== Oxylipins and lipid mediators in human plasma after placebo dosing ==

Plasma was collected from healthy adult volunteers three hours after a placebo dose, as the comparison arm of a study on the beta-3 adrenergic agonist mirabegron. A targeted panel measured oxylipins, which are oxidised fatty acids made from linoleic, arachidonic, eicosapentaenoic and docosahexaenoic acids by lipoxygenases, cyclooxygenases and cytochrome P450 enzymes, or formed by non-enzymatic oxidation.

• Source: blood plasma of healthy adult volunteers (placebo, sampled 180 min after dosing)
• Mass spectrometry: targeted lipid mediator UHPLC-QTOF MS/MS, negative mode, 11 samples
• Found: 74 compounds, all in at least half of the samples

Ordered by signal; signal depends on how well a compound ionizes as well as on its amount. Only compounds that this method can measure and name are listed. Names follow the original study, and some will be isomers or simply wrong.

13-HODE; 9(10)-EpOME; 12(13)-EpOME; 9-HODE; 13-OxoODE; 12,13-DiHOME; 9,10-DiHOME; 9-OxoODE; 12-HETE; 13-HOTrE; TXB2; 9-HOTrE; 14,15-DiHETrE; 11,12-DiHETrE; 11-HETE; 5-HETE; 15-OxoETE; PGF1a; 17,18-DiHETE; 19,20-DiHDPA; 13,14-dihydro-PGE1; 8,9-DiHETrE; 14,15-EET.
15-HETE: found in 10 of 11; 18-HETE; 8-HETE: found in 9 of 11; 17-HDHA: found in 9 of 11; Tetranor-12-HETE; 5,6-DiHETrE: found in 10 of 11; 9-HETE: found in 9 of 11; 5-HETrE: found in 10 of 11; 8-HETrE: found in 10 of 11; 14-HDHA: found in 9 of 11; 20-HETE; 19-hydroxy-PGF2a or 20-hydroxy-PGF2a: found in 10 of 11; 15-Deoxy-PGJ2: found in 10 of 11; PGE2 or PGD2: found in 10 of 11; 5-OxoETE: found in 8 of 11; 17-HETE; 5-HEPE: found in 10 of 11; 5-iPF2a-VI: found in 10 of 11; 12-HEPE: found in 8 of 11; 16(17)-EpDPE: found in 8 of 11; 9-HEPE: found in 9 of 11; 19(20)-EpDPE: found in 10 of 11; 16-HETE: found in 9 of 11.
13,14-dihydro-15-keto-PGF2a: found in 9 of 11; 11-HEPE: found in 8 of 11; 8-iso-PGF2a: found in 8 of 11; 10-HDHA: found in 8 of 11; 13,14-dihydro-15-keto-PGD2: found in 8 of 11; 13-HDHA: found in 7 of 11; PGD2: found in 8 of 11; 16-HDHA: found in 6 of 11; 11beta-PGF2a or PGF2b: found in 10 of 11; 18-HEPE: found in 8 of 11; 13,14-dihydro-15-keto-PGE2: found in 10 of 11; 14,15-DiHETE: found in 7 of 11; 6-keto-PGF1a: found in 7 of 11; 15-HEPE: found in 7 of 11; 8-HDHA: found in 7 of 11; delta12-PGJ2: found in 7 of 11; 17(18)-EpETE: found in 8 of 11; PGF2a: found in 7 of 11; PGA1: found in 6 of 11; 13,14-Dihydro-15-keto-PGA2: found in 6 of 11; 4-HDHA: found in 6 of 11; LXA4: found in 6 of 11; 6-keto-PGE1: found in 7 of 11.
PGB2: found in 7 of 11; PGE1 or PGD1: found in 6 of 11; 11-HDHA: found in 6 of 11; PGA2 or PGJ2: found in 6 of 11; 15-keto-PGF2a: found in 6 of 11.

Linoleic acid derivatives lead the list: the hydroxy acids 13-HODE and 9-HODE, the epoxides 9(10)- and 12(13)-EpOME, their diols 12,13- and 9,10-DiHOME, and the keto forms 13- and 9-OxoODE. 12-HETE and thromboxane B2 come mainly from platelets, so their levels can partly reflect platelet activation during blood handling. Each compound ionises with a different efficiency, so ranking by signal only roughly reflects relative concentration.